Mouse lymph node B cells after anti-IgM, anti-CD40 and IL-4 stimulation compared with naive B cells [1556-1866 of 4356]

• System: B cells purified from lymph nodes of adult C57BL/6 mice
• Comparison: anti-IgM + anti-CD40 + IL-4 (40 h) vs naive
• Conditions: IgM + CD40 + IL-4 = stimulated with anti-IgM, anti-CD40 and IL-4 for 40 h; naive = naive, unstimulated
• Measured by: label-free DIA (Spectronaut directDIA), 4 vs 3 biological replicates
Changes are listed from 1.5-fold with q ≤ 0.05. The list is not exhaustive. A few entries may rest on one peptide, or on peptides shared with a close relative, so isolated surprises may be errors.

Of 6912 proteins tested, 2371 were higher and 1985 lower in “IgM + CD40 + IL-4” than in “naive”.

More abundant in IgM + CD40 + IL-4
symbol	protein_name	factor	same_direction_in	q
Metap1	Methionine aminopeptidase 1	3.5x	4/4	1e-07
Zfp36l1	mRNA decay activator protein ZFP36L1	3.5x	4/4	7e-05
Polr1e	DNA-directed RNA polymerase I subunit RPA49	3.5x	4/4	5e-06
Rpl26	Large ribosomal subunit protein uL24	3.5x	4/4	4e-07
Ncoa7	Nuclear receptor coactivator 7	3.5x	4/4	4e-05
Rps27	Small ribosomal subunit protein eS27	3.5x	4/4	1e-07
Rlf	A2A7Rearranged L-myc fusion sequence	3.5x	4/4	0.0004
Drosha	Ribonuclease 3	3.4x	4/4	1e-05
Ankrd46	Ankyrin repeat domain-containing protein 46	3.4x	4/4	0.0004
Nob1	RNA-binding protein NOB1	3.4x	4/4	5e-07
Gtpbp10	GTP-binding protein 10	3.4x	4/4	2e-05
Nup62	Nuclear pore glycoprotein p62	3.4x	4/4	2e-07
Rpl36a	Large ribosomal subunit protein eL42	3.4x	4/4	7e-07
Arpp19	cAMP-regulated phosphoprotein 19	3.4x	4/4	4e-07
Rps2	Small ribosomal subunit protein uS5	3.4x	4/4	2e-07
Ttn	Titin	3.4x	4/4	0.0007
Aars1	Alanine--tRNA ligase, cytoplasmic	3.4x	4/4	1e-08
Eif4g1	Eukaryotic translation initiation factor 4 gamma 1	3.4x	4/4	2e-08
Nop14	Nucleolar protein 14	3.4x	4/4	1e-07
Yeats2	YEATS domain-containing protein 2	3.4x	4/4	0.0009
Acaca	Acetyl-CoA carboxylase 1	3.4x	4/4	4e-08
Pc	Pyruvate carboxylase, mitochondrial	3.4x	4/4	2e-06
Smn1	Survival motor neuron protein	3.4x	4/4	7e-06
Cbx4	E3 SUMO-protein ligase CBX4	3.4x	4/4	0.0009
Ogfod1	Prolyl 3-hydroxylase OGFOD1	3.4x	4/4	1e-06
Arid3a	AT-rich interactive domain-containing protein 3A	3.4x	4/4	2e-06
Igf2r	Cation-independent mannose-6-phosphate receptor	3.4x	4/4	8e-07
Polr1a	DNA-directed RNA polymerase I subunit RPA1	3.4x	4/4	2e-07
Mrps35	Small ribosomal subunit protein mS35	3.4x	4/4	1e-07
Timm13	Mitochondrial import inner membrane translocase subunit Tim13	3.4x	4/4	2e-07
Ptpmt1	Phosphatidylglycerophosphatase and protein-tyrosine phosphatase 1	3.4x	4/4	3e-06
Dhodh	Dihydroorotate dehydrogenase (quinone), mitochondrial	3.4x	4/4	3e-06
Pa2g4	Proliferation-associated protein 2G4	3.4x	4/4	1e-08
Wdr26	WD repeat-containing protein 26	3.4x	4/4	2e-07
Asnsd1	Asparagine synthetase domain-containing protein 1	3.4x	4/4	0.0003
Gpbp1l1	Vasculin-like protein 1	3.4x	4/4	0.002
Gabarapl2	Gamma-aminobutyric acid receptor-associated protein-like 2	3.4x	4/4	0.0002
Rabggtb	Geranylgeranyl transferase type-2 subunit beta	3.3x	4/4	3e-05
Helz	Probable helicase with zinc finger domain	3.3x	4/4	9e-05
Ddx27	Probable ATP-dependent RNA helicase DDX27	3.3x	4/4	2e-07
Hax1	HCLS1-associated protein X-1	3.3x	4/4	6e-06
Gclm	Glutamate--cysteine ligase regulatory subunit	3.3x	4/4	1e-05
Mrps15	Small ribosomal subunit protein uS15m	3.3x	4/4	2e-06
Mettl2	tRNA N(3)-cytidine methyltransferase METTL2	3.3x	4/4	0.002
Clpx	ATP-dependent clpX-like chaperone, mitochondrial	3.3x	4/4	1e-05
Ddx20	Probable ATP-dependent RNA helicase DDX20	3.3x	4/4	3e-08
Pdf	Peptide deformylase, mitochondrial	3.3x	4/4	7e-05
Atxn2	Ataxin-2	3.3x	4/4	6e-06
Nifk	MKI67 FHA domain-interacting nucleolar phosphoprotein	3.3x	4/4	9e-08
Cop1	E3 ubiquitin-protein ligase COP1	3.3x	4/4	0.005
Ankib1	Ankyrin repeat and IBR domain-containing protein 1	3.3x	4/4	0.02
Nudcd2	NudC domain-containing protein 2	3.3x	4/4	3e-06
Adss2	Adenylosuccinate synthetase isozyme 2	3.3x	4/4	8e-08
Nadk	NAD kinase	3.3x	4/4	1e-05
Mrps18c	Small ribosomal subunit protein bS18m	3.3x	4/4	0.0001
Dnaaf5	Dynein axonemal assembly factor 5	3.3x	4/4	2e-05
Papolg	Poly(A) polymerase gamma	3.3x	4/4	0.0007
Naa10	N-alpha-acetyltransferase 10	3.3x	4/4	2e-07
Txndc16	Thioredoxin domain-containing protein 16	3.3x	4/4	0.0005
Sdf2l1	Stromal cell-derived factor 2-like protein 1	3.3x	4/4	2e-07
Tacc2	Transforming acidic coiled-coil-containing protein 2	3.3x	4/4	0.0004
Mien1	Migration and invasion enhancer 1	3.3x	4/4	0.0004
Nars1	Asparagine--tRNA ligase, cytoplasmic	3.3x	4/4	5e-08
Cenpp	Centromere protein P	3.3x	4/4	0.0002
Mrps12	Small ribosomal subunit protein uS12m	3.3x	4/4	0.0003
Map4k5	Mitogen-activated protein kinase kinase kinase kinase 5	3.3x	4/4	1e-05
Hsp90ab1	Heat shock protein HSP 90-beta	3.3x	4/4	1e-08
H2ax	Histone H2AX	3.3x	4/4	0.0005
Ahsa2	Activator of 90 kDa heat shock protein ATPase homolog 2	3.2x	4/4	1e-05
Pecr	Peroxisomal trans-2-enoyl-CoA reductase	3.2x	4/4	3e-06
Atp5pf	ATP synthase peripheral stalk subunit F6, mitochondrial	3.2x	4/4	0.0005
Dgcr8	Microprocessor complex subunit DGCR8	3.2x	4/4	1e-05
Htatip2	Protein HTATIP2	3.2x	4/4	2e-06
Znf654	Zinc finger protein 654	3.2x	4/4	0.004
Ankrd49	Ankyrin repeat domain-containing protein 49	3.2x	4/4	0.001
Katnb1	Katanin p80 WD40 repeat-containing subunit B1	3.2x	4/4	9e-05
Rpl29	Large ribosomal subunit protein eL29	3.2x	4/4	2e-07
Atf2	Cyclic AMP-dependent transcription factor ATF-2	3.2x	4/4	0.0003
Lsm12	Protein LSM12	3.2x	4/4	2e-07
Yrdc	Threonylcarbamoyl-AMP synthase	3.2x	4/4	7e-07
Memo1	Protein MEMO1	3.2x	4/4	2e-07
Lonp2	Lon protease homolog 2, peroxisomal	3.2x	4/4	5e-05
Mtg1	Mitochondrial ribosome-associated GTPase 1	3.2x	4/4	3e-05
Atad1	Outer mitochondrial transmembrane helix translocase	3.2x	4/4	1e-07
Eef1e1	Eukaryotic translation elongation factor 1 epsilon-1	3.2x	4/4	9e-07
Utp20	Small subunit processome component 20 homolog	3.2x	4/4	4e-08
Wdr77	Methylosome protein WDR77	3.2x	4/4	6e-08
Prdx4	Peroxiredoxin-4	3.2x	4/4	5e-08
Ndufaf1	Complex I intermediate-associated protein 30, mitochondrial	3.2x	4/4	8e-06
Mrpl3	Large ribosomal subunit protein uL3m	3.2x	4/4	8e-07
Fmc1	Protein FMC1 homolog	3.2x	4/4	0.0006
Cenpq	Centromere protein Q	3.2x	4/4	0.0001
Noc2l	Nucleolar complex protein 2 homolog	3.2x	4/4	2e-07
Irf4	Interferon regulatory factor 4	3.2x	4/4	1e-06
Armc6	Armadillo repeat-containing protein 6	3.2x	4/4	2e-06
Nvl	Nuclear valosin-containing protein-like	3.2x	4/4	1e-07
S100a10	Protein S100-A10	3.2x	4/4	0.004
Eapp	E2F-associated phosphoprotein	3.2x	4/4	0.0001
Stim2	Stromal interaction molecule 2	3.2x	4/4	2e-06
Acat2	Acetyl-CoA acetyltransferase, cytosolic	3.2x	4/4	2e-07
Ipo7	Importin-7	3.2x	4/4	2e-08
Orc5	Origin recognition complex subunit 5	3.2x	4/4	7e-05
Rpl34	Large ribosomal subunit protein eL34	3.2x	4/4	4e-08
Rpl8	Large ribosomal subunit protein uL2	3.2x	4/4	2e-07
Prmt3	Protein arginine N-methyltransferase 3	3.2x	4/4	0.0003
Cox16	Cytochrome c oxidase assembly protein COX16 homolog, mitochondrial	3.2x	4/4	3e-05
Tpi1	Triosephosphate isomerase	3.2x	4/4	6e-07
Tubb2b	Tubulin beta-2B chain	3.2x	4/4	5e-05
Ppid	Peptidyl-prolyl cis-trans isomerase D	3.2x	4/4	2e-08
Rps6	Small ribosomal subunit protein eS6	3.2x	4/4	5e-08
Rbm19	Probable RNA-binding protein 19	3.2x	4/4	3e-06
Csrp2	Cysteine and glycine-rich protein 2	3.1x	4/4	8e-06
Renbp	N-acylglucosamine 2-epimerase	3.1x	4/4	5e-07
Tti1	TELO2-interacting protein 1 homolog	3.1x	4/4	0.0003
Mfsd1	Lysosomal dipeptide transporter MFSD1	3.1x	4/4	0.01
Eprs1	Bifunctional glutamate/proline--tRNA ligase	3.1x	4/4	2e-08
Stau1	Double-stranded RNA-binding protein Staufen homolog 1	3.1x	4/4	8e-05
Tubb2a	Tubulin beta-2A chain	3.1x	4/4	1e-07
Eif2s2	Eukaryotic translation initiation factor 2 subunit 2	3.1x	4/4	6e-08
Tcf12	Transcription factor 12	3.1x	4/4	0.003
Kdm5b	Lysine-specific demethylase 5B	3.1x	4/4	0.002
Klhl9	Kelch-like protein 9	3.1x	4/4	0.0003
Cln5	Bis(monoacylglycero)phosphate synthase CLN5	3.1x	4/4	3e-05
Decr2	Peroxisomal 2,4-dienoyl-CoA reductase [(3E)-enoyl-CoA-producing]	3.1x	4/4	0.01
Dph5	Diphthine methyl ester synthase	3.1x	4/4	1e-06
Hic2	Hypermethylated in cancer 2 protein	3.1x	4/4	9e-06
Isyna1	Inositol-3-phosphate synthase 1	3.1x	4/4	3e-07
Uri1	Unconventional prefoldin RPB5 interactor	3.1x	4/4	2e-05
Rplp2	Large ribosomal subunit protein P2	3.1x	4/4	5e-06
Eral1	GTPase Era, mitochondrial	3.1x	4/4	1e-05
Ric1	Guanine nucleotide exchange factor subunit RIC1	3.1x	4/4	0.001
Npm1	Nucleophosmin	3.1x	4/4	8e-08
Birc6	Dual E2 ubiquitin-conjugating enzyme/E3 ubiquitin-protein ligase BIRC6	3.1x	4/4	2e-07
Rab11fip1	Rab11 family-interacting protein 1	3.1x	4/4	0.0001
Aimp2	Aminoacyl tRNA synthase complex-interacting multifunctional protein 2	3.1x	4/4	6e-08
Wdr75	WD repeat-containing protein 75	3.1x	4/4	1e-07
Ndufaf2	NADH dehydrogenase [ubiquinone] 1 alpha subcomplex assembly factor 2	3.1x	4/4	4e-06
R3hdm1	B9R3hdm1 protein	3.1x	4/4	6e-05
Aldh18a1	Delta-1-pyrroline-5-carboxylate synthase	3.1x	4/4	7e-08
Rps9	Small ribosomal subunit protein uS4	3.1x	4/4	2e-08
Eif3j2	Eukaryotic translation initiation factor 3 subunit J-B	3.1x	4/4	9e-08
Ascc3	Activating signal cointegrator 1 complex subunit 3	3.1x	4/4	8e-06
Bicd2	Protein bicaudal D homolog 2	3.1x	4/4	8e-06
G3bp1	Ras GTPase-activating protein-binding protein 1	3.1x	4/4	4e-07
Phlpp2	PH domain leucine-rich repeat-containing protein phosphatase 2	3.1x	4/4	0.0005
Zw10	Centromere/kinetochore protein zw10 homolog	3.1x	4/4	8e-08
Trpc4ap	Short transient receptor potential channel 4-associated protein	3.1x	4/4	0.0009
Rps6ka1	Ribosomal protein S6 kinase alpha-1	3x	4/4	8e-06
Ifrd2	Interferon-related developmental regulator 2	3x	4/4	1e-06
Rpl28	Large ribosomal subunit protein eL28	3x	4/4	4e-07
Mphosph10	U3 small nucleolar ribonucleoprotein protein MPP10	3x	4/4	2e-07
Atp1b3	Sodium/potassium-transporting ATPase subunit beta-3	3x	4/4	2e-07
Rpsa	Small ribosomal subunit protein uS2	3x	4/4	3e-08
Cdk2	Cyclin-dependent kinase 2	3x	4/4	8e-08
Gart	Trifunctional purine biosynthetic protein adenosine-3	3x	4/4	4e-08
Mrpl45	Large ribosomal subunit protein mL45	3x	4/4	3e-05

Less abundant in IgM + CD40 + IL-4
symbol	protein_name	factor	same_direction_in	q
Rnf169	E3 ubiquitin-protein ligase RNF169	3.6x	4/4	0.0001
Prkaa1	5'-AMP-activated protein kinase catalytic subunit alpha-1	3.6x	4/4	1e-07
Cntrl	Centriolin	3.6x	4/4	7e-07
Gatd1	Glutamine amidotransferase-like class 1 domain-containing protein 1	3.6x	4/4	1e-06
Dgat1	Diacylglycerol O-acyltransferase 1	3.6x	4/4	2e-05
Nudt8	Mitochondrial coenzyme A diphosphatase NUDT8	3.6x	4/4	0.0002
Capns1	Calpain small subunit 1	3.6x	4/4	0.0002
Myh11	Myosin-11	3.6x	4/4	0.002
Hadh	Hydroxyacyl-coenzyme A dehydrogenase, mitochondrial	3.6x	4/4	1e-07
Cdipt	CDP-diacylglycerol--inositol 3-phosphatidyltransferase	3.6x	4/4	1e-06
Pfkfb2	6-phosphofructo-2-kinase/fructose-2,6-bisphosphatase 2	3.6x	2/2	0.0006
Bin2	Bridging integrator 2	3.6x	4/4	5e-08
Unc119	Protein unc-119 homolog A	3.5x	4/4	1e-05
Gatd3	Glutamine amidotransferase-like class 1 domain-containing protein 3, mitochondrial	3.5x	4/4	5e-08
Stard3	StAR-related lipid transfer protein 3	3.5x	4/4	6e-05
Lbr	Delta(14)-sterol reductase LBR	3.5x	4/4	1e-08
Kansl2	KAT8 regulatory NSL complex subunit 2	3.5x	4/4	0.002
Nceh1	Neutral cholesterol ester hydrolase 1	3.5x	4/4	2e-07
Cnpy4	Protein canopy homolog 4	3.5x	4/4	5e-07
Myof	Myoferlin	3.5x	4/4	0.02
Chkb	Choline/ethanolamine kinase	3.5x	4/4	5e-07
Abhd17b	Alpha/beta hydrolase domain-containing protein 17B	3.5x	4/4	1e-05
Abhd16a	Phosphatidylserine lipase ABHD16A	3.5x	4/4	5e-05
Dennd1b	DENN domain-containing protein 1B	3.5x	4/4	7e-05
Nudt16	U8 snoRNA-decapping enzyme	3.5x	4/4	4e-07
Acox3	Peroxisomal acyl-coenzyme A oxidase 3	3.5x	4/4	7e-07
Cbr1	Carbonyl reductase [NADPH] 1	3.5x	4/4	7e-08
Ccdc90b	Coiled-coil domain-containing protein 90B, mitochondrial	3.5x	4/4	0.0008
Tigd2	Tigger transposable element-derived protein 2	3.5x	4/4	9e-05
Abhd12	Lysophosphatidylserine lipase ABHD12	3.5x	4/4	3e-06
Nr2c2	Nuclear receptor subfamily 2 group C member 2	3.5x	4/4	3e-06
Add3	Gamma-adducin	3.5x	4/4	2e-08
Cbx8	Chromobox protein homolog 8	3.5x	4/4	1e-05
Rcn2	Reticulocalbin-2	3.5x	4/4	3e-07
Vkorc1	Vitamin K epoxide reductase complex subunit 1	3.5x	4/4	4e-05
Anxa11	Annexin A11	3.5x	4/4	1e-08
Smarca2	SWI/SNF-related matrix-associated actin-dependent regulator of chromatin subfamily A member 2	3.5x	4/4	3e-08
Enpp1	Ectonucleotide pyrophosphatase/phosphodiesterase family member 1	3.4x	4/4	6e-05
Rdh14	Retinol dehydrogenase 14	3.4x	4/4	2e-06
Rab6b	Ras-related protein Rab-6B	3.4x	4/4	0.02
Cyth1	Cytohesin-1	3.4x	4/4	9e-06
Sesn3	Sestrin-3	3.4x	3/3	0.01
Lrrc75a	Leucine-rich repeat-containing protein 75A	3.4x	4/4	0.001
Pigb	GPI alpha-1,2-mannosyltransferase 3	3.4x	4/4	0.001
Anxa5	Annexin A5	3.4x	4/4	8e-08
Cnn2	Calponin-2	3.4x	4/4	2e-07
Evi2b	Protein EVI2B	3.4x	4/4	1e-06
H1-5	Histone H1.5	3.4x	4/4	9e-08
Nucks1	Nuclear ubiquitous casein and cyclin-dependent kinase substrate 1	3.4x	4/4	4e-06
Nox1	NADPH oxidase 1	3.4x	4/4	0.0002
Igkv9-120	Immunoglobulin kappa chain variable 9-120	3.4x	4/4	4e-05
Ccdc127	Coiled-coil domain-containing protein 127	3.4x	4/4	3e-05
Ppp3ca	Protein phosphatase 3 catalytic subunit alpha	3.4x	4/4	3e-08
Arhgef1	Rho guanine nucleotide exchange factor 1	3.4x	4/4	9e-09
Tle5	TLE family member 5	3.4x	4/4	0.007
Alg10b	Dol-P-Glc:Glc(2)Man(9)GlcNAc(2)-PP-Dol alpha-1,2-glucosyltransferase	3.4x	4/4	4e-05
Slc25a12	Electrogenic aspartate/glutamate antiporter SLC25A12, mitochondrial	3.4x	4/4	4e-08
Ogg1	N-glycosylase/DNA lyase	3.4x	4/4	1e-05
Esyt1	Extended synaptotagmin-1	3.4x	4/4	1e-07
Engase	Cytosolic endo-beta-N-acetylglucosaminidase	3.4x	4/4	4e-06
Them6	Protein THEM6	3.3x	4/4	2e-06
Dock8	Dedicator of cytokinesis protein 8	3.3x	4/4	1e-08
Bphl	Serine hydrolase BPHL	3.3x	4/4	1e-06
Ptpn12	Tyrosine-protein phosphatase non-receptor type 12	3.3x	4/4	0.002
Glyr1	Cytokine-like nuclear factor N-PAC	3.3x	4/4	3e-08
Tubgcp6	Gamma-tubulin complex component 6	3.3x	4/4	3e-05
Ptp4a3	Protein tyrosine phosphatase type IVA 3	3.3x	4/4	0.001
Slc25a53	A2Solute carrier family 25, member 53	3.3x	4/4	0.003
Apaf1	Apoptotic protease-activating factor 1	3.3x	4/4	4e-06
Fgb	Fibrinogen beta chain	3.3x	2/2	0.04
Pax2	Paired box protein Pax-2	3.3x	4/4	3e-06
Slc15a4	Solute carrier family 15 member 4	3.3x	4/4	9e-07
Entpd5	Ectonucleoside triphosphate diphosphohydrolase 5	3.3x	4/4	1e-06
Ostf1	Osteoclast-stimulating factor 1	3.3x	4/4	8e-07
Mob3a	MOB kinase activator 3A	3.3x	4/4	2e-06
Fli1	Friend leukemia integration 1 transcription factor	3.3x	4/4	2e-07
Sp4	Transcription factor Sp4	3.3x	4/4	0.03
Zmat1	Zinc finger matrin-type protein 1	3.3x	4/4	0.05
Crybg1	A0A0G2Crystallin beta-gamma domain containing 1	3.3x	2/2	0.002
Runx1	Runt-related transcription factor 1	3.3x	4/4	3e-07
Fam53c	Protein FAM53C	3.3x	4/4	0.0002
Hbb-b1	Hemoglobin subunit beta-1	3.3x	4/4	3e-06
Tfam	Transcription factor A, mitochondrial	3.3x	4/4	3e-07
Hnrnph2	Heterogeneous nuclear ribonucleoprotein H2	3.3x	4/4	9e-07
Slc25a42	Mitochondrial coenzyme A transporter SLC25A42	3.3x	3/3	0.003
Prkag2	5'-AMP-activated protein kinase subunit gamma-2	3.3x	4/4	0.006
Add1	Alpha-adducin	3.3x	4/4	4e-08
Thap11	THAP domain-containing protein 11	3.3x	4/4	1e-06
Slc25a24	Mitochondrial adenyl nucleotide antiporter SLC25A24	3.3x	4/4	5e-06
Pip4k2b	Phosphatidylinositol 5-phosphate 4-kinase type-2 beta	3.3x	4/4	1e-07
Ofd1	Centriole and centriolar satellite protein OFD1	3.3x	4/4	0.0002
Rassf2	Ras association domain-containing protein 2	3.2x	4/4	2e-07
Prkcb	Protein kinase C beta type	3.2x	4/4	1e-07
Lgals9	Galectin-9	3.2x	4/4	5e-07
Elof1	Transcription elongation factor 1 homolog	3.2x	4/4	2e-06
Wdr91	WD repeat-containing protein 91	3.2x	4/4	7e-08
Npc1	NPC intracellular cholesterol transporter 1	3.2x	4/4	1e-05
Srbd1	S1 RNA-binding domain-containing protein 1	3.2x	4/4	3e-07
Top2b	DNA topoisomerase 2-beta	3.2x	4/4	1e-08
Rac2	Ras-related C3 botulinum toxin substrate 2	3.2x	4/4	3e-06
Mpp1	55 kDa erythrocyte membrane protein	3.2x	4/4	5e-06
Cnp	2',3'-cyclic-nucleotide 3'-phosphodiesterase	3.2x	4/4	8e-08
Aldh4a1	Delta-1-pyrroline-5-carboxylate dehydrogenase, mitochondrial	3.2x	4/4	4e-06
Phykpl	5-phosphohydroxy-L-lysine phospho-lyase	3.2x	4/4	0.0004
Pacs1	Phosphofurin acidic cluster sorting protein 1	3.2x	4/4	3e-07
Nat2	Arylamine N-acetyltransferase 2	3.2x	4/4	6e-07
Gdi1	Rab GDP dissociation inhibitor alpha	3.2x	4/4	3e-07
Prorsd1	Prolyl-tRNA synthetase associated domain-containing protein 1	3.2x	4/4	1e-06
Agap2	Arf-GAP with GTPase, ANK repeat and PH domain-containing protein 2	3.2x	4/4	2e-06
Macrod1	ADP-ribose glycohydrolase MACROD1	3.2x	4/4	1e-05
Cep57	Centrosomal protein of 57 kDa	3.2x	4/4	4e-05
Agpat4	1-acyl-sn-glycerol-3-phosphate acyltransferase delta	3.2x	4/4	0.0001
Slc25a11	Mitochondrial 2-oxoglutarate/malate carrier protein	3.2x	4/4	1e-07
Acp6	Lysophosphatidic acid phosphatase type 6	3.2x	4/4	1e-06
Nfya	Nuclear transcription factor Y subunit alpha	3.2x	4/4	2e-06
Plekho2	Pleckstrin homology domain-containing family O member 2	3.2x	4/4	8e-07
Krt19	Keratin, type I cytoskeletal 19	3.2x	4/4	0.02
Hdac10	Polyamine deacetylase HDAC10	3.1x	4/4	3e-07
Asrgl1	Isoaspartyl peptidase/L-asparaginase	3.1x	4/4	5e-06
Tut7	Terminal uridylyltransferase 7	3.1x	4/4	1e-05
Card11	Caspase recruitment domain-containing protein 11	3.1x	4/4	4e-07
Themis2	Protein THEMIS2	3.1x	4/4	1e-06
Akap8l	A-kinase anchor protein 8-like	3.1x	4/4	2e-07
Sgpp1	Sphingosine-1-phosphate phosphatase 1	3.1x	4/4	3e-06
Nfic	Nuclear factor 1 C-type	3.1x	4/4	0.004
Gimap4	GTPase IMAP family member 4	3.1x	4/4	3e-07
Sh3bp1	SH3 domain-binding protein 1	3.1x	4/4	7e-06
Ptbp3	Polypyrimidine tract-binding protein 3	3.1x	4/4	2e-08
Tmx3	Protein disulfide-isomerase TMX3	3.1x	4/4	1e-07
Irak4	Interleukin-1 receptor-associated kinase 4	3.1x	4/4	2e-06
Proser1	Proline and serine-rich protein 1	3.1x	4/4	0.0004
Cyria	CYFIP-related Rac1 interactor A	3.1x	4/4	6e-06
Lpcat1	Lysophosphatidylcholine acyltransferase 1	3.1x	4/4	5e-06
Ptdss1	Phosphatidylserine synthase 1	3.1x	4/4	0.0002
Usp12	Ubiquitin carboxyl-terminal hydrolase 12	3.1x	2/2	0.01
Grk2	Beta-adrenergic receptor kinase 1	3.1x	4/4	2e-07
Castor1	Cytosolic arginine sensor for mTORC1 subunit 1	3.1x	3/3	0.009
Pgm2l1	Glucose 1,6-bisphosphate synthase	3.1x	4/4	3e-05
Plpp6	Polyisoprenoid diphosphate/phosphate phosphohydrolase PLPP6	3.1x	4/4	0.0003
Nfyc	Nuclear transcription factor Y subunit gamma	3.1x	4/4	1e-07
F5	Coagulation factor V	3.1x	4/4	2e-05
Smim11	Small integral membrane protein 11	3.1x	4/4	0.004
Ndufa1	NADH dehydrogenase [ubiquinone] 1 alpha subcomplex subunit 1	3.1x	4/4	0.0001
Hmgb2	High mobility group protein B2	3.1x	4/4	1e-08
Dennd5a	DENN domain-containing protein 5A	3.1x	2/2	0.009
Inpp4b	Type II inositol 3,4-bisphosphate 4-phosphatase	3.1x	4/4	0.0005
Smap2	Stromal membrane-associated protein 2	3.1x	4/4	3e-07
Leprot	Leptin receptor gene-related protein	3.1x	4/4	0.0004
Rufy1	RUN and FYVE domain-containing protein 1	3.1x	4/4	2e-06
Dnttip1	Deoxynucleotidyltransferase terminal-interacting protein 1	3.1x	4/4	1e-06
Brd9	Bromodomain-containing protein 9	3.1x	4/4	3e-06
Mfsd5	Molybdate-anion transporter	3x	4/4	0.02
Arpc5l	Actin-related protein 2/3 complex subunit 5-like protein	3x	4/4	1e-06
Traf3ip3	TRAF3-interacting JNK-activating modulator	3x	4/4	2e-06
Ptp4a2	Protein tyrosine phosphatase type IVA 2	3x	4/4	5e-06